Title: Bacillus subtilis Uncharacterized protein YwdI (ywdI)

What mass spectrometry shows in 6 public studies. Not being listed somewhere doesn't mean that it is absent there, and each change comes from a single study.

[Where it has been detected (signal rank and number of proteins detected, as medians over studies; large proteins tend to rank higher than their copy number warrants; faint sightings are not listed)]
• cultured cells [no. 750 of 1700 (4 studies, 390 to 1000)]
• pellicle biofilm [no. 1100 of 2500 (1 study)]
• spores [no. 1100 of 1800 (1 study)]

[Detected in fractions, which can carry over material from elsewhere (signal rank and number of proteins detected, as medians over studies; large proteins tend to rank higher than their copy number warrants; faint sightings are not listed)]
• cultured cells, soluble fraction [no. 360 of 1700 (1 study)]

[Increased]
• Bacillus subtilis PY79 cells with clean deletion of rsbRA-rsbS and all other stressosome components; 3% ethanol (60 min) vs untreated, in stressosome deletion strain: 3.2× (n=3)
• Bacillus subtilis PY79 cells with stop codons in rsbRA and rsbS and deletion of other stressosome components; 3% ethanol (60 min) vs untreated, in rsbRA/rsbS stop-codon strain: 2.7× (n=3)

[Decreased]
• Bacillus subtilis PY79 cells with clean deletion of rsbRA-rsbS and all other stressosome components vs Bacillus subtilis PY79 wild-type cells; stressosome component deletion vs wild type, untreated: 1.6× (n=3)
• pellicle biofilm of Bacillus subtilis NCIB 3610; 20 h vs 8 h of biofilm growth: 3.2× (n=3)
• pellicle biofilm of Bacillus subtilis NCIB 3610; 32 h vs 8 h of biofilm growth: 2.9× (n=3)